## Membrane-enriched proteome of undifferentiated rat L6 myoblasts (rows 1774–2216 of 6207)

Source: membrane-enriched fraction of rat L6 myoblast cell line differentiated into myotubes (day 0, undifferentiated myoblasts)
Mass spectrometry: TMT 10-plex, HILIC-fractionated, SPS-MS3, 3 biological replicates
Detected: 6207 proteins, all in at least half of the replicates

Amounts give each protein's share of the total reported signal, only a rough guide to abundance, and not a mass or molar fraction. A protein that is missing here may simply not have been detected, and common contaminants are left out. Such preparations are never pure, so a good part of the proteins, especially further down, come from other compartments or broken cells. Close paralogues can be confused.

Srrt [M0R7E6]  0.013%
Xirp1 [D4ABA9]  0.013%
Acadl [P15650]  0.013%
Bmpr2 [F1LQC5]  0.013%
Tpt1 [P63029]  0.013%
Snx14 [D3ZLX0]  0.013%
Ints6 [A0A0G2K7S2]  0.013%
Polr2a [D4A5A6]  0.013%
Gna13 [Q6Q7Y5]  0.013%
Aldh2 [P11884]  0.013%
Casq2 [F1M944]  0.013%
Cdk4 [P35426]  0.013%
Nid1 [F1LM84]  0.013%
Suclg1 [A0A0H2UHE1]  0.013%
Utp20 [F1LXT3]  0.013%
Pgam5 [G3V9N1]  0.013%
Inpp5a [D3ZZX1]  0.013%
Dennd11 [Q0PGW2]  0.013%
Ubr5 [Q62671]  0.013%
Polr2b [G3V8Y5]  0.013%
Idh3a [F1LNF7]  0.013%
Kif13b [A0A0G2K8Z9]  0.013%
Lmf2 [A1L1J9]  0.013%
Wars1 [Q6P7B0]  0.013%
Zfr [A0A0H2UHJ5]  0.013%
Tmem41b [Q5FVN2]  0.013%
Vezt [Q5XI52]  0.013%
Cog3 [Q5XHZ8]  0.013%
Rer1 [Q498C8]  0.013%
Rpl37 [P61928]  0.013%
Thrap3 [Q5M7V8]  0.013%
Qki [Q91XU1]  0.013%
Cat [P04762]  0.013%
Pabpn1 [G3V7Z8]  0.013%
B2m [P07151]  0.013%
Afap1 [A0A0G2JVI5]  0.013%
Cenpv [D4A9A3]  0.013%
Kcnn3 [P70605]  0.013%
Txnl1 [A0A0G2K737]  0.013%
Slc38a2 [Q9JHE5]  0.013%
RGD1559904 [D3ZKC9]  0.013%
Fuca1 [A0A0G2JSJ8]  0.013%
Ano8 [A0A0G2K5K1]  0.013%
Glmp [Q68FV6]  0.013%
Stx16 [A0A0G2K528]  0.013%
Tpm1 [P04692]  0.013%
Arpc3 [B2GV73]  0.013%
Dnajc16 [Q5FVM7]  0.013%
Eif3k [A0A0G2JU77]  0.013%
Hibadh [P29266]  0.013%
Bag3 [Q5U2U8]  0.013%
Bcar3 [D3ZAZ5]  0.013%
Igfbp7 [F1M9B2]  0.013%
Pdlim1 [P52944]  0.013%
Abcb10 [Q5FVL8]  0.013%
Mrpl2 [Q498T4]  0.013%
Skp1 [A0A0G2K4X8]  0.013%
Slc20a2 [F1M8N9]  0.013%
Ctdnep1 [Q3B7T6]  0.013%
Tamm41 [D3ZKT0]  0.013%
Lclat1 [D3ZFF4]  0.013%
Tmcc1 [D3ZH14]  0.013%
LOC679794 [D4A5L9]  0.013%
Eif5 [Q07205]  0.013%
Hgs [Q9JJ50]  0.013%
B4galt1 [G3V722]  0.013%
Xpo7 [A0A0G2JWA3]  0.013%
Ccdc93 [Q5BJT7]  0.013%
Psmd5 [G3V8G2]  0.013%
Ngly1 [Q5XI55]  0.012%
Mrpl44 [Q4G067]  0.012%
Pald1 [D3ZCT5]  0.012%
F2r [P26824]  0.012%
Plbd2 [Q4QQW8]  0.012%
Capza2 [Q3T1K5]  0.012%
Aqp1 [P29975]  0.012%
B3gat3 [B2GV35]  0.012%
Fndc3a [D3ZEA0]  0.012%
Rpa1 [A0A0G2KAT3]  0.012%
LOC100359563 [D3ZZK1]  0.012%
Ppm1a [A0A0H2UHE5]  0.012%
Pip4p2 [Q4V888]  0.012%
Arfgap1 [Q62848]  0.012%
Aup1 [A1L134]  0.012%
Ctsa [Q6AYS3]  0.012%
Dnajc3 [Q9R0T3]  0.012%
Atg2b [F1MAF8]  0.012%
Ccpg1 [A0A0G2K4M3]  0.012%
Rad21 [Q4KLH7]  0.012%
NEWGENE_1359295 [M0RCH8]  0.012%
Cnp [P13233]  0.012%
Yif1b [G3V9N6]  0.012%
Luc7l2 [B2RYP6]  0.012%
Asf1a [D3ZFM1]  0.012%
Tmem192 [Q5U1Y0]  0.012%
RT1-A2 [Q6MGB8]  0.012%
Eps15l1 [D3ZJR1]  0.012%
Mrpl24 [Q66H47]  0.012%
Ppp1ca [P62138]  0.012%
Pml [F1M589]  0.012%
Abcb6 [O70595]  0.012%
Tspan14 [D4A0Z1]  0.012%
Bag2 [F1LQH9]  0.012%
Hnrnpll [D4A3E1]  0.012%
St5 [D4A9H6]  0.012%
Tmem245 [D3ZR79]  0.012%
Pcdhgb8 [D4A477]  0.012%
Hnrnpa0 [F1M3H8]  0.012%
Nsfl1c [O35987]  0.012%
Ezr [P31977]  0.012%
Ruvbl2 [G3V8T5]  0.012%
Ubtd1 [Q68FV8]  0.012%
Rhot2 [Q7TSA0]  0.012%
Selt [A0A0G2K3B2]  0.012%
Tgfbr1 [P80204]  0.012%
Clcn3 [P51792]  0.012%
Acbd5 [A0FKI7]  0.012%
Dnaaf5 [G3V943]  0.012%
Mt-nd1 [P03889]  0.012%
Cavin3 [Q9Z1H9]  0.012%
Sdc4 [P34901]  0.012%
Pdha1l1 [D4A5G8]  0.012%
Adcy7 [F1LQT1]  0.012%
Ndufb5 [D4A565]  0.012%
Carkd [D3ZLK9]  0.012%
B3gnt1 [D3ZHA1]  0.012%
Acbd4 [Q6DGF9]  0.012%
Ppp4r1 [Q8VI02]  0.012%
Mrpl30 [A0A0H2UI42]  0.012%
Rpsa [P38983]  0.012%
Mark2 [A0A0G2K6X6]  0.012%
Sltm [A0A0G2K904]  0.012%
Timm21 [Q5U2X7]  0.012%
Gask1b [Q6P7B4]  0.012%
Eif3h [Q6P9U8]  0.012%
Csf1 [A0A0G2K4Q6]  0.012%
Rbm39 [Q5BJP4]  0.012%
Snx1 [Q99N27]  0.012%
Iqsec1 [A0A0G2JUG7]  0.012%
Supt5h [E9PTB2]  0.012%
Plcd3 [D4A978]  0.012%
Srrm2 [A0A0G2K2M9]  0.012%
Stard3 [Q5U2T5]  0.012%
Pdxdc1 [G3V6B0]  0.012%
Prkab1 [P80386]  0.012%
Cdk1 [P39951]  0.012%
Larp1 [F1M062]  0.012%
Plod1 [D3ZQ74]  0.012%
Rab4a [D4ADS8]  0.012%
Arhgef18 [F1LT94]  0.012%
Kpna4 [Q56R17]  0.012%
Lig1 [Q566D8]  0.012%
Ston1 [F1MAC6]  0.012%
Cluh [D3ZKG9]  0.012%
Gosr1 [Q62931]  0.012%
Spg20 [E9PT90]  0.012%
Ddx51 [A0A0G2K4S4]  0.012%
Gnl2 [Q4KLJ3]  0.012%
Rpl11 [A0A0G2K3Y8]  0.012%
Gemin5 [D3ZGD0]  0.012%
Rps10 [P63326]  0.012%
Bicd2 [Q496Z1]  0.012%
Sv2a [Q02563]  0.012%
Nol9 [G3V7B0]  0.012%
Ptdss1 [A0A0G2K2U0]  0.012%
Elovl5 [Q920L7]  0.012%
Extl2 [B1WC59]  0.012%
Dhx37 [D4A1R0]  0.012%
Ddr1 [Q63474]  0.012%
Tmem120a [Q5HZE2]  0.012%
Sub1 [Q63396]  0.012%
Exosc10 [D4A1X2]  0.012%
Psip1 [F1SW39]  0.012%
Tmem2 [A0A0G2JZA7]  0.012%
Irgm [Q6AYC2]  0.012%
Tmem63a [A0A0G2JVY4]  0.011%
Bpnt1 [A0A0G2K0V3]  0.011%
Msmo1 [O35532]  0.011%
Tex10 [D4A401]  0.011%
Xpot [D3ZZ62]  0.011%
Slc30a4 [Q5PQX4]  0.011%
Dtnb [P84060]  0.011%
Cdk5rap3 [Q642E3]  0.011%
Rgma [D4A188]  0.011%
Mrps34 [D4ABM5]  0.011%
Gclc [P19468]  0.011%
RGD1309188 [D3ZEG8]  0.011%
Maged2 [Q3B7U1]  0.011%
Acvr1 [A0A0G2K2P7]  0.011%
Ascc3 [A0A0A0MY43]  0.011%
Pebp1 [P31044]  0.011%
Carm1 [Q4AE70]  0.011%
Ankrd13a [Q5U313]  0.011%
Noc2l [E9PTF3]  0.011%
Hdac6 [D3ZVD8]  0.011%
Npnt [A0A0G2K8C1]  0.011%
Dpp3 [O55096]  0.011%
Epb4.1 [A0A0G2K161]  0.011%
Lmf1 [D3ZF16]  0.011%
Cd99 [B4F7A5]  0.011%
Ern1 [A0A0G2K2H4]  0.011%
Scrn1 [Q6AY84]  0.011%
Arsb [B4F7E2]  0.011%
Palld [F1M265]  0.011%
Ebag9 [Q5PQP2]  0.011%
Tpd52 [A0A0G2K865]  0.011%
Etfa [P13803]  0.011%
Rrp1 [Q5M9F3]  0.011%
Rap1gds1 [A0A0G2K1D2]  0.011%
Arhgap29 [F1LPZ1]  0.011%
Elavl1 [B5DF91]  0.011%
P3h3 [B5DFB0]  0.011%
Baiap2 [F1LML9]  0.011%
Epb41l1 [A0A0G2K0F3]  0.011%
Adgre5 [A0A0G2JSI4]  0.011%
Tor3a [Q5M936]  0.011%
Lpgat1 [F1LTX8]  0.011%
Akap9 [A0A0G2K548]  0.011%
Calhm2 [Q5RJQ8]  0.011%
Sh3gl1 [O35964]  0.011%
Golga3 [D3ZLD5]  0.011%
Tmem59 [D3ZTP3]  0.011%
Raver1 [Q5XI28]  0.011%
Srp54 [Q6AYB5]  0.011%
Cog7 [Q3T1G7]  0.011%
Cdk17 [G3V6J5]  0.011%
Hcfc1 [D3ZN95]  0.011%
Smpd1 [Q5XIA6]  0.011%
Cirbp [P60825]  0.011%
Epha4 [D3ZZK3]  0.011%
Akap2 [F1LPQ9]  0.011%
Dhx15 [D3ZD97]  0.011%
Cntn1 [Q63198]  0.011%
Racgap1 [B2GV02]  0.011%
Kpna3 [Q56R18]  0.011%
Slc39a6 [Q4V887]  0.011%
Rabac1 [O35394]  0.011%
Dstn [Q7M0E3]  0.011%
Itfg1 [Q5U355]  0.011%
Tubb4b [G3V7C6]  0.011%
LOC102555086 [A0A096MK61]  0.011%
Hook3 [Q7TQ77]  0.011%
Tgfb1i1 [Q99PD6]  0.011%
Slc31a1 [Q9JK41]  0.011%
Fmr1nb [A0A0G2K2Z5]  0.011%
Bptf [A0A0G2K7N8]  0.011%
Armc10 [B1WBW4]  0.011%
Lamtor1 [Q6P791]  0.011%
Arfrp1 [Q63055]  0.011%
Nup188 [F1LRC6]  0.011%
Xpnpep1 [A0A0G2JV31]  0.011%
Ttc13 [A0A0G2JZ94]  0.011%
Sf1 [F1LSC3]  0.011%
Arf5 [P84083]  0.011%
Pcdh19 [A0A0G2K8I5]  0.011%
Stim1 [A0A0G2K5C8]  0.011%
Rap2c [D3ZK56]  0.011%
Nfkb1 [Q63369]  0.011%
Ddx24 [Q6VEU8]  0.011%
Tbcd [F1M1D5]  0.011%
Acp2 [P20611]  0.011%
Hax1 [Q7TSE9]  0.011%
Nup107 [P52590]  0.011%
Mrpl15 [A0A0G2K9B4]  0.011%
Vamp5 [Q9Z2J5]  0.011%
Pgs1 [D4A5W8]  0.011%
Mbnl1 [A0A0G2JX72]  0.011%
Mtpn [P62775]  0.011%
Sugt1 [B0BN85]  0.011%
Myl11 [P04466]  0.011%
Pkn1 [Q63433]  0.011%
Mageb4 [E9PSY2]  0.011%
Rae1 [Q3SWS8]  0.011%
Fbxl20 [A0A0H2UI14]  0.011%
Ddx3 [A0A0G2K9N3]  0.011%
Man2b2 [A0A0G2K8F6]  0.011%
Fam98a [Q5FWT1]  0.011%
Myo1e [Q63356]  0.011%
Uggt2 [A0A0G2JYD3]  0.011%
Pes1 [Q3B8N8]  0.011%
Hsdl2 [Q4V8F9]  0.011%
Ugt1a6 [Q6T5E9]  0.011%
Nop2 [D4ACW1]  0.011%
Naca [M0R9L0]  0.011%
Sec23b [D3ZCT7]  0.011%
Lgals8 [Q62665]  0.011%
Ppid [Q6DGG0]  0.011%
Tprg1l [A8WCF8]  0.011%
Ddx42 [D4A031]  0.011%
Pisd [D3ZAW2]  0.011%
Them6 [Q5XIE1]  0.011%
Bet1l [A0A0G2JSM4]  0.011%
Ube2g2 [B2RYD0]  0.011%
Entpd4 [A0A0G2JX61]  0.011%
Strn3 [P58405]  0.011%
Nipbl [A0A0G2K0J4]  0.011%
Lrrc40 [G3V7I7]  0.011%
Sntb2 [D3ZMX6]  0.011%
Gapvd1 [D4A022]  0.011%
Map2k1 [Q01986]  0.011%
Acadvl [Q5M9H2]  0.011%
Zdhhc6 [A0A0G2K7F3]  0.011%
Ttll12 [D4A1Q9]  0.011%
Dnajb12 [Q5FVC4]  0.011%
Appl1 [D3ZWA8]  0.011%
D3ZEP6 Uncharacterized protein  0.011%
Cds2 [G3V8W2]  0.011%
Bms1 [E9PTV4]  0.011%
Pomt2 [Q14U74]  0.011%
Snrpa1 [D3ZZR5]  0.011%
Adgra2 [D4ADC7]  0.011%
Sept5 [D3ZT07]  0.011%
Top3b [D4A9Z2]  0.011%
Arl6ip6 [Q68FV2]  0.011%
Mapk1 [P63086]  0.011%
LOC314140 [A0A0G2JSV3]  0.011%
Cpq [Q6IRK9]  0.011%
Xxylt1 [D4ADL7]  0.011%
Impa1 [F1M978]  0.011%
Papss1 [A0A0G2K0L0]  0.011%
Scfd2 [Q5U2R9]  0.011%
Zfp800 [D3ZPQ4]  0.011%
Rbbp4 [B5DFB2]  0.011%
Grsf1 [F1LRK4]  0.011%
Pfn2 [D3ZDU5]  0.011%
Arap1 [F1LM60]  0.011%
Tmem63b [D4A105]  0.011%
Tbc1d8b [A0A0G2K9M5]  0.011%
Smim7 [B0BN70]  0.011%
Ppp6r3 [F1MAH5]  0.01%
Cops3 [Q68FW9]  0.01%
Bcl2l13 [D3ZT71]  0.01%
Abhd4 [D3ZAW4]  0.01%
Atl1 [Q6PST4]  0.01%
Tuba4a [Q5XIF6]  0.01%
Slc9a6 [D3ZJ86]  0.01%
Ptpre [B2GV87]  0.01%
Akr1a1 [P51635]  0.01%
Snrpd1 [B2RZB7]  0.01%
Cox7c [P80432]  0.01%
Strip1 [G3V8E2]  0.01%
Ddx27 [B1H269]  0.01%
Vps45 [O08700]  0.01%
Mthfd2 [D4A1Y5]  0.01%
Smarcd3 [Q5U3Y2]  0.01%
Ndufaf4 [Q9NQR8]  0.01%
Farsa [Q505J8]  0.01%
Dhfr [B0BMV8]  0.01%
Cops6 [D3ZI16]  0.01%
Calm1 [P62161]  0.01%
Gns [Q32KJ5]  0.01%
Itsn1 [Q9WVE9]  0.01%
Rrp8 [Q5U4F0]  0.01%
Nop14 [A0A0G2K0Z9]  0.01%
Rptor [D3ZDU2]  0.01%
Pard3 [Q9Z340]  0.01%
Nmt1 [Q8K1Q0]  0.01%
Sgpp1 [Q99P55]  0.01%
Vangl1 [D3ZKC8]  0.01%
Golga7 [Q6AYQ1]  0.01%
Pafah1b1 [P63004]  0.01%
Zdhhc15 [Q2TGJ4]  0.01%
Ankrd28 [F1M400]  0.01%
Sytl2 [B5DFB1]  0.01%
Eif2b1 [Q64270]  0.01%
Ext1 [G3V901]  0.01%
Elmo2 [G3V982]  0.01%
Rbm15 [M0R3Z8]  0.01%
Cndp2 [Q6Q0N1]  0.01%
Dimt1 [G3V7R8]  0.01%
Ptpn23 [F1M951]  0.01%
Slc2a13 [Q921A2]  0.01%
Smpd2 [Q9ET64]  0.01%
Slc33a1 [Q6AYY8]  0.01%
Saraf [Q6AYN2]  0.01%
Stag2 [A0A0G2K4D9]  0.01%
Dnajb6 [Q6AYU3]  0.01%
Vps11 [D3ZTB4]  0.01%
Stat5b [A0A0G2JSR4]  0.01%
Sec24b [D3ZW15]  0.01%
Gstp1 [P04906]  0.01%
Xrn1 [D4ABN8]  0.01%
Tpp1 [Q642E6]  0.01%
Stx11 [A0A0G2K516]  0.01%
Oma1 [D3ZS74]  0.01%
Creld1 [Q4V7F2]  0.01%
Arl3 [F8WG91]  0.01%
Eif5b [B2GUV7]  0.01%
Pogz [A0A0G2JY58]  0.01%
Rnf170 [M0R436]  0.01%
Ddx31 [G3V9V8]  0.01%
Ywhag [P61983]  0.01%
Rock1 [D3ZN37]  0.01%
Psmd7 [D4AEH3]  0.01%
Mrps22 [Q0D2L2]  0.01%
Ror1 [D3ZZ97]  0.01%
Maip1 [Q6AY04]  0.01%
Dcun1d3 [Q4V8B2]  0.01%
Slc12a9 [Q66HR0]  0.01%
Tnpo2 [D3ZER6]  0.01%
Ddhd1 [Q3ZAU5]  0.01%
Gar1 [Q6AYA1]  0.01%
U2af1 [Q3KR55]  0.01%
Ormdl3 [Q6QI25]  0.01%
Trim33 [D3ZUK4]  0.01%
Snx27 [M0RBS9]  0.01%
Rai14 [R9PXZ3]  0.01%
Pak2 [Q64303]  0.01%
Eno2 [P07323]  0.01%
Gorasp2 [Q68G33]  0.01%
Mid1 [P82458]  0.01%
Slc35a1 [A0A0G2JZH4]  0.01%
Arl15 [F1M6C4]  0.01%
Sgcd [F1LYS7]  0.01%
Sos1 [D4A3T0]  0.0099%
Pcca [P14882]  0.0099%
Ddx47 [G3V727]  0.0099%
Asah1 [Q6P7S1]  0.0099%
Prpf3 [A0A0G2JTI7]  0.0099%
Psme2 [Q63798]  0.0099%
Aarsd1 [Q5XI97]  0.0099%
Vasp [A0A0G2K9C0]  0.0099%
Acadm [P08503]  0.0099%
Comtd1 [D3ZM21]  0.0099%
Chst14 [B2GV63]  0.0099%
LOC100909983 [A0A0G2K7X0]  0.0099%
Tmem131 [F1M5G8]  0.0098%
Kars1 [Q5XIM7]  0.0098%
Unc45a [Q32PZ3]  0.0098%
Ubac2 [F1LQF5]  0.0098%
Sepn1 [F1LTZ2]  0.0098%
Spry4 [D3ZJA3]  0.0098%
Slc29a2 [O54699]  0.0098%
RGD1305350 [D3ZLT7]  0.0098%
Myo9a [F1LMQ1]  0.0098%
Parl [M0R589]  0.0098%
Ehd3 [A0A0G2JTH6]  0.0098%
RGD1565784 [D4ACY1]  0.0098%
Nradd [Q8K5A9]  0.0098%
Rtcd1 [Q68FS8]  0.0098%
Ptprg [F1LP13]  0.0097%
Adnp [Q9JKL8]  0.0097%
Prkar1a [P09456]  0.0097%